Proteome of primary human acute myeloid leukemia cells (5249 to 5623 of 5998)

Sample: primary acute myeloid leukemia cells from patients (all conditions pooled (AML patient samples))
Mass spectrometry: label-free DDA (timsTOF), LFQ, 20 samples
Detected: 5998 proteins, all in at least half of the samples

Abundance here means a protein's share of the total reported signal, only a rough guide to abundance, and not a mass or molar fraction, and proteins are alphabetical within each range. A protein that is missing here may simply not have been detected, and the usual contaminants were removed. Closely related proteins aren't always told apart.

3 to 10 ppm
ABCB6; ACYP1; ADAM15; ADAP1; ADGRE3; AFF4; AIDA; AK1; AKAP7; AKT2; ALDH1L2; ALG13; ANKRD22.
APOBEC3F; APOBEC3G; APOL3; APP; ARFIP2; ARHGEF12; ARL14EP; ARNT; ATAD5; ATG16L1; ATP13A2; ATP23; ATP9B.
ATRN; ATXN7L3; AURKB; BCOR; BCORL1; BET1L; BLTP3B; BMP2K; BOD1; BOLA3; BSDC1; BSPRY; BUD13.
C17orf75; C1GALT1C1; C22orf39; C2orf49; C9; CAMK1D; CARD16; CASP2; CAVIN1; CBFA2T3; CCDC25; CCDC82; CCNH.
CCP110; CCR2; CD101; CD247; CDC26; CDC42BPB; CDYL2; CENPE; CENPQ; CEP120; CEP152; CEP164; CEP85.
CFB; CHKB; CHM; CHST14; CIP2A; CLCN3; CLDND1; CLEC5A; CLK3; COA1; COG8; COMMD7; CPNE8.
CSF2RA; CSGALNACT2; CTSO; CYP2S1; D2HGDH; DAPP1; DDX59; DENND1A; DENND4B; DENND4C; DHX29; DIS3L2; DMXL1.
DNAAF10; DNAJB14; DNAJB2; DNMT3B; ECSIT; EIF4EBP2; EIF4ENIF1; ELP4; EOGT; EPC1; ERAL1; FAAH; FADS1.
FAM177A1; FAM210B; FAM234A; FAM241A; FAR2; FBXO3; FBXO6; FCHSD2; FERRY3; FLT3; FOS; FOSB; FOXJ2.
FOXK2; FPGT; FRMD8; FYTTD1; GBA2; GBP5; GCNT1; GEMIN2; GEMIN6; GGPS1; GINS1; GNPNAT1; GNPTG.
GOLPH3L; GPATCH4; GPCPD1; GRAMD1A; GSE1; GSK3A; GSK3B; GTF2E1; HABP2; HAUS7; HDAC6; HDGFL3; HLA-DQA1.
HMG20B; HPS5; HPSE; IFIT5; IGHV3-74/IGHV3-66/IGHV3-30-3/…; IL2RG; IMPACT; INCENP; INPP1; INTS15; IRGQ; ISG20; ITFG1.
ITGAE; ITGAV; ITPK1; KANSL3; KAT2A; KATNB1; KBTBD11; KCTD18; KEAP1; KIAA0513; KIF1B; KIF20A; KIF20B.
KIF2C; KIT; KLHL36; L3MBTL2; L3MBTL3; LCMT1; LGALS2; LIAS; LILRB3; LIN9; LRRC20; LRRK1; LRRK2.
LUZP1; LYSMD2; MAGED2; MAP3K7; MAP7; MARF1; MARK3; MAST3; MBOAT2; MEAK7; MED13; MED28; MED30.
MED31; MED6; MEFV; MEGF9; MEIS1/MEIS2; MOCS3; MPIG6B; MPP7; MPZL1; MR1; MTMR14; MTMR6; MTMR9.
MTRF1; MTSS1; MYL6B; N4BP1; NCAPG2; NCDN; NCOA1; NCOA3; NCOR2; NEDD1; NEU1; NISCH; NOB1.
NRDE2; NSD1; NT5DC3; NUDT18; NUDT8; NUSAP1; OARD1; OSBPL1A; OSGEPL1; OTUD6B; PAAF1; PAG1; PALM2AKAP2.
PAN2; PANK2; PAPSS2; PATZ1; PDPK1/PDPK2P; PFKFB3; PFKM; PGM2L1; PHAF1; PIK3CB; PIKFYVE; PISD; PKNOX1.
PLEKHM2; POT1; PRDM10; PRDM2; PREPL; PRKCQ; PRMT3; PROS1; PSMG1; PSMG4; PSPH; PTX3; PYCR3.
R3HDM1; RAB9B; RABGGTB; RANBP6; RASSF5; RBBP9; RBL2; RCHY1; REST; RFX7; RGS18; RHBDF2; RHOF.
RILP; RIPK3; RLF; RNF169; RPAP1; RPS19BP1; RRM2; S100B; SDSL; SERAC1; SETMAR; SFT2D3; SGK3.
SH3BP5L; SIK3; SKI; SLC12A7; SLC25A35; SLC25A4; SLC29A3; SLC7A1; SLC9A1; SLCO4C1; SMG1; SMG7; SMYD3.
SMYD5; SNX9; SORBS3; SOS2; SOWAHD; SPAST; SPINT2; SRA1; SRGAP2/SRGAP2C; SS18L1; SS18L2; ST7; STARD7.
STEEP1; STK17B; STK3; SYNJ1; SZT2; TARBP2; TAX1BP3; TBC1D10B; TBC1D31; TBL1X/TBL1Y; TCF3; TCP11L1; TDP2.
TDRD7; TEFM; TFDP2; THAP12; TIMP2; TMCC2; TNFSF12/TNFSF13; TOM1L2; TONSL; TPK1; TRIM41; TRIM58; TRIO.
TRIP6; TSEN15; TTC5; TWF1; TWNK; TXNDC11; TYMS; UAP1; UBAP2; UBE2H; UBL3; USP25; USP8.
VAMP5; VPS50; WDR24; WDR83; WIPI2; WWOX; YJU2; ZBTB1; ZBTB11; ZBTB17; ZBTB25; ZBTB34; ZC4H2.
ZCCHC9; ZDHHC20; ZFPM1; ZHX1; ZNF280D; ZNF292; ZNF316; ZNF318; ZNF362; ZNF644; ZNG1E/ZNG1C/ZNG1A/….